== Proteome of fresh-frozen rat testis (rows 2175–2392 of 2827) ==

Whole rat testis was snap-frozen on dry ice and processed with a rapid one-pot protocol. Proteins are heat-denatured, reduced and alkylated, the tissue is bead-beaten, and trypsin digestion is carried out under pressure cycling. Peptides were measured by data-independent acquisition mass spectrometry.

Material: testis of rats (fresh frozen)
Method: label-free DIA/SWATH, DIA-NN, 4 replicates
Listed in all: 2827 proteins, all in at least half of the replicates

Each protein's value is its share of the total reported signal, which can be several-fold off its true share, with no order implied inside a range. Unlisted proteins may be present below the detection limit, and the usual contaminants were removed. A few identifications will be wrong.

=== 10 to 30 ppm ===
Aass – Alpha-aminoadipic semialdehyde synthase, mitochondrial
Acadsb – Short/branched chain specific acyl-CoA dehydrogenase, mitochondrial
Acsl5 – Long-chain-fatty-acid--CoA ligase 5
Acsm5 – Acyl-coenzyme A synthetase ACSM5, mitochondrial
Actrt1 – Actin-related protein T1
Agrn – Agrin
Akap8 – A-kinase anchor protein 8
Akr1d1 – Aldo-keto reductase family 1 member D1
Ap3m1 – AP-3 complex subunit mu-1
Aplp2 – Amyloid beta precursor like protein 2
Araf – Serine/threonine-protein kinase A-Raf
Arfgef2 – Brefeldin A-inhibited guanine nucleotide-exchange protein 2
Arfip1 – Arfaptin-1
Arhgap29 – Rho GTPase-activating protein 29
Aup1 – Lipid droplet-regulating VLDL assembly factor AUP1
Babam1 – BRISC and BRCA1-A complex member 1
Babam2 – BRISC and BRCA1-A complex member 2
Bbox1 – Gamma-butyrobetaine dioxygenase
Bsn – Protein bassoon
Btd – Biotinidase
Bud31 – Protein BUD31 homolog
Bzw2 – eIF5-mimic protein 1
C8b – Complement component C8 beta chain
Cage1 – Cancer-associated gene 1 protein homolog
Capn1 – Calpain-1 catalytic subunit
Cblb – E3 ubiquitin-protein ligase CBL-B
Cc2d1a – Coiled-coil and C2 domain-containing protein 1A
Ccdc181 – Coiled-coil domain-containing protein 181
Ccdc22 – Coiled-coil domain-containing protein 22
Ccdc43 – Coiled-coil domain-containing protein 43
Cd9 – CD9 antigen
Cdc123 – Translation initiation factor eIF2 assembly protein
Cdipt – CDP-diacylglycerol--inositol 3-phosphatidyltransferase
Cdk9 – Cyclin-dependent kinase 9
Cfap20 – Cilia- and flagella-associated protein 20
Ciao1 – Probable cytosolic iron-sulfur protein assembly protein CIAO1
Clp1 – Polyribonucleotide 5'-hydroxyl-kinase Clp1
Cndp1 – Beta-Ala-His dipeptidase
Cnot9 – CCR4-NOT transcription complex subunit 9
Coq8b – Atypical kinase COQ8B, mitochondrial
Cpa3 – Mast cell carboxypeptidase A
Ctbp1 – C-terminal-binding protein 1
Cyp3a18 – Cytochrome P450 3A18
D2hgdh – D-2-hydroxyglutarate dehydrogenase, mitochondrial
Dalrd3 – DALR anticodon-binding domain-containing protein 3
Dbn1 – Drebrin
Derpc – Decreased expression in renal and prostate cancer protein
Dnaaf8 – Dynein axonemal assembly factor 8
Dnah1 – Dynein axonemal heavy chain 1
Dnmbp – Dynamin-binding protein
Dohh – Deoxyhypusine hydroxylase
Dym – Dymeclin
Ecm1 – Extracellular matrix protein 1
Ehhadh – Peroxisomal bifunctional enzyme
Elp2 – Elongator complex protein 2
Emc3 – ER membrane protein complex subunit 3
Ensa – Alpha-endosulfine
Entpd1 – Ectonucleoside triphosphate diphosphohydrolase 1
Epn2 – Epsin-2
Erc1/Erc2 – ELKS/Rab6-interacting/CAST family member 1
Ercc3 – General transcription and DNA repair factor IIH helicase/translocase subunit XPB
Exoc6 – Exocyst complex component 6
Exoc7 – Exocyst complex component 7
F12 – Coagulation factor XII
F13a1 – Coagulation factor XIII A chain
Fads2 – Acyl-CoA 6-desaturase
Fcho2 – F-BAR domain only protein 2
Flot1 – Flotillin-1
Fmo3 – Flavin-containing monooxygenase 3
Fyn – Tyrosine-protein kinase Fyn
Ggps1 – Geranylgeranyl pyrophosphate synthase
Glt8d1 – Glycosyltransferase 8 domain-containing protein 1
Gnai1 – Guanine nucleotide-binding protein G(i) subunit alpha-1
Golph3 – Golgi phosphoprotein 3
Gpam – Glycerol-3-phosphate acyltransferase 1, mitochondrial
Gpc1 – Glypican-1
Gripap1 – GRIP1-associated protein 1
Gtf2f1 – General transcription factor IIF subunit 1
Gtf2f2 – General transcription factor IIF subunit 2
Gyg1 – Glycogenin-1
Hipk4 – Homeodomain-interacting protein kinase 4
Hormad1 – HORMA domain-containing protein 1
Huwe1 – E3 ubiquitin-protein ligase HUWE1
Igf2bp1 – Insulin-like growth factor 2 mRNA-binding protein 1
Igfals – Insulin-like growth factor-binding protein complex acid labile subunit
Impact – Protein IMPACT
Insl3 – Insulin-like 3
Ipo13 – Importin-13
Isca1 – Iron-sulfur cluster assembly 1 homolog, mitochondrial
Jup – Junction plakoglobin
Larp7 – La-related protein 7
Lct – Lactase/phlorizin hydrolase
Lima1 – LIM domain and actin-binding protein 1
Limd2 – LIM domain-containing protein 2
Lrif1 – Ligand-dependent nuclear receptor-interacting factor 1
Lrrc34 – Leucine-rich repeat-containing protein 34
Maip1 – m-AAA protease-interacting protein 1, mitochondrial
Mark2 – Serine/threonine-protein kinase MARK2
Mcm6 – DNA replication licensing factor MCM6
Mecp2 – Methyl-CpG-binding protein 2
Mlycd – Malonyl-CoA decarboxylase, mitochondrial
Mob4 – MOB-like protein phocein
Mre11 – Double-strand break repair protein MRE11
Mrpl10 – Large ribosomal subunit protein uL10m
Mrpl11 – Large ribosomal subunit protein uL11m
Mrpl16 – Large ribosomal subunit protein uL16m
Mrpl38 – Large ribosomal subunit protein mL38
Mrpl41 – Large ribosomal subunit protein mL41
Msra – Mitochondrial peptide methionine sulfoxide reductase
Mtor – Serine/threonine-protein kinase mTOR
Mtr – Methionine synthase
Mustn1 – Musculoskeletal embryonic nuclear protein 1
Nat1 – Arylamine N-acetyltransferase 1
Nckap1 – Nck-associated protein 1
Niban2 – Protein Niban 2
Nif3l1 – NIF3-like protein 1
Numb – Protein numb homolog
Nup107 – Nuclear pore complex protein Nup107
Optn – Optineurin
Osbpl1a – Oxysterol-binding protein-related protein 1
P4ha1 – Prolyl 4-hydroxylase subunit alpha-1
Padi2 – Protein-arginine deiminase type-2
Paf1 – RNA polymerase II-associated factor 1 homolog
Pdcd2 – Programmed cell death protein 2
Pde10a – cAMP and cAMP-inhibited cGMP 3',5'-cyclic phosphodiesterase 10A
Pdk2 – [Pyruvate dehydrogenase (acetyl-transferring)] kinase isozyme 2, mitochondrial
Pdlim3 – PDZ and LIM domain protein 3
Pdpk1 – 3-phosphoinositide-dependent protein kinase 1
Pds5a – Sister chromatid cohesion protein PDS5 homolog A
Pi4k2a – Phosphatidylinositol 4-kinase type 2-alpha
Pip5k1c – Phosphatidylinositol 4-phosphate 5-kinase type-1 gamma
Pitpnb – Phosphatidylinositol transfer protein beta isoform
Pkn1 – Serine/threonine-protein kinase N1
Plcb1 – 1-phosphatidylinositol 4,5-bisphosphate phosphodiesterase beta-1
Plcg1 – 1-phosphatidylinositol 4,5-bisphosphate phosphodiesterase gamma-1
Plxna3 – Plexin-A3
Polr2g – DNA-directed RNA polymerase II subunit RPB7
Pon2 – Serum paraoxonase/arylesterase 2
Pon3 – Serum paraoxonase/lactonase 3
Ppat – Amidophosphoribosyltransferase
Ppp2r5b – Serine/threonine-protein phosphatase 2A 56 kDa regulatory subunit beta isoform
Prkcd – Protein kinase C delta type
Prss46 – Serine protease 46
Ptbp3 – Polypyrimidine tract-binding protein 3
Ptp4a1 – Protein tyrosine phosphatase type IVA 1
Ptp4a2/Ptp4a1 – Protein tyrosine phosphatase type IVA 2
Q6AY72 – UPF0449 protein C19orf25 homolog
Rab9a – Ras-related protein Rab-9A
Rabep1 – Rab GTPase-binding effector protein 1
Rabggta – Geranylgeranyl transferase type-2 subunit alpha
Raf1 – RAF proto-oncogene serine/threonine-protein kinase
Ralgapb – Ral GTPase-activating protein subunit beta
Rbm22 – Pre-mRNA-splicing factor RBM22
Rbm42 – RNA-binding protein 42
Rbm44 – RNA-binding protein 44
Rbm47 – RNA-binding protein 47
Rbms1 – RNA-binding motif, single-stranded-interacting protein 1
Renbp – N-acylglucosamine 2-epimerase
Rer1 – Protein RER1
Rfx2 – DNA-binding protein RFX2
Rhob – Rho-related GTP-binding protein RhoB
Rin1 – Ras and Rab interactor 1
Ripor2 – Rho family-interacting cell polarization regulator 2
Rmdn2 – Regulator of microtubule dynamics protein 2
Rnf2 – E3 ubiquitin-protein ligase RING2
Rnmt – mRNA cap guanine-N(7) methyltransferase
Rps6ka1 – Ribosomal protein S6 kinase alpha-1
Rsrc2 – Arginine/serine-rich coiled-coil protein 2
Rwdd4 – RWD domain-containing protein 4
Scyl1 – N-terminal kinase-like protein
Selenos – Selenoprotein S
Selenow – Selenoprotein W
Sh2b1 – SH2B adapter protein 1
Slc30a1 – Proton-coupled zinc antiporter SLC30A1
Slc41a3 – Solute carrier family 41 member 3
Slk – STE20-like serine/threonine-protein kinase
Sncg – Gamma-synuclein
Snf8 – Vacuolar-sorting protein SNF8
Spata32 – Spermatogenesis-associated protein 32
Spg7 – Mitochondrial inner membrane m-AAA protease component paraplegin
Spryd7 – SPRY domain-containing protein 7
Srcin1 – SRC kinase signaling inhibitor 1
Ssu72 – RNA polymerase II subunit A C-terminal domain phosphatase SSU72
Stam2 – Signal transducing adapter molecule 2
Strn3 – Striatin-3
Stx5 – Syntaxin-5
Svip – Small VCP/p97-interacting protein
Synpo2 – Synaptopodin-2
Synrg – Synergin gamma
Taco1 – Translational activator of cytochrome c oxidase 1
Tars2 – Threonine--tRNA ligase, mitochondrial
Tdrd3 – Tudor domain-containing protein 3
Tfam – Transcription factor A, mitochondrial
Tinagl1 – Tubulointerstitial nephritis antigen-like
Tmem106b – Transmembrane protein 106B
Tmem126a – Transmembrane protein 126A
Tmem176a – Transmembrane protein 176A
Tmlhe – Trimethyllysine dioxygenase, mitochondrial
Tpst1 – Protein-tyrosine sulfotransferase 1
Trappc13 – Trafficking protein particle complex subunit 13
Trim69 – E3 ubiquitin-protein ligase TRIM69
Ttc39b – Tetratricopeptide repeat protein 39B
Ubtf – Nucleolar transcription factor 1
Unc45a – Protein unc-45 homolog A
Usp15 – Ubiquitin carboxyl-terminal hydrolase 15
Usp4 – Ubiquitin carboxyl-terminal hydrolase 4
Vamp2 – Vesicle-associated membrane protein 2
Vamp7 – Vesicle-associated membrane protein 7
Vipas39 – Spermatogenesis-defective protein 39 homolog
Vps33b – Vacuolar protein sorting-associated protein 33B
Wdr18 – WD repeat-containing protein 18
Wdr5 – WD repeat-containing protein 5
Wdr70 – WD repeat-containing protein 70
Xab2 – Pre-mRNA-splicing factor SYF1
Yod1 – Ubiquitin thioesterase OTU1
Ythdc1 – YTH domain-containing protein 1
Zfr – Zinc finger RNA-binding protein
Znf622 – Cytoplasmic 60S subunit biogenesis factor ZNF622